## CRYBB2, Beta-crystallin B2, Homo sapiens

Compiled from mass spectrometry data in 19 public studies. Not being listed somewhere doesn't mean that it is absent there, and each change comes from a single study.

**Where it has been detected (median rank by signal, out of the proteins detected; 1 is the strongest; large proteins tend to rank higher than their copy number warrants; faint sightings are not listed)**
• lens — #1 of 880 (2 studies)
• anterior lens capsule — #6 of 5500 (1 study)
• vitreous humor — #83 of 600 (4 studies, 17 to 200)
• lens capsule — #96 of 680 (2 studies, 94 to 97)
• teratoma — #450 of 3400 (1 study)
• aqueous humor — #240 of 740 (6 studies, 130 to 310)
• stem cell-derived cardiomyocyte aggregates — #1400 of 4000 (1 study)
• thoracic aorta — #4000 of 6800 (1 study)
• iPSC-derived retinal pigment epithelium — #5000 of 7600 (1 study)

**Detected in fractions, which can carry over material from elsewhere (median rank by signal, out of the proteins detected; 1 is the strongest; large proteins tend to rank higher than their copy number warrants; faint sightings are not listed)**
• lens, urea-insoluble fraction — #6 of 400 (1 study)
• aqueous humor, depleted of abundant proteins — #7 of 530 (1 study)
• retina, lysis buffer extract — #280 of 4400 (1 study)
• hippocampus, lysis buffer extract — #470 of 4300 (1 study)
• retina, RIPA buffer extract — #520 of 4600 (1 study)
• hippocampus, RIPA buffer extract — #680 of 4200 (1 study)